**PI 40:0**

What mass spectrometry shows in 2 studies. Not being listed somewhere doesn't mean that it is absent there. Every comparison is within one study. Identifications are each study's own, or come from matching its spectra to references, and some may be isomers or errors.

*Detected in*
  blood serum (Mus musculus)	1 study
  Neuro2A cells (Mus musculus)	1 study

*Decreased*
  Cre-positive (Myrf loss) vs Cre-negative, 12 weeks after tamoxifen, in brain of Plp1-iCKO-Myrf mice: 4.2x (n=5)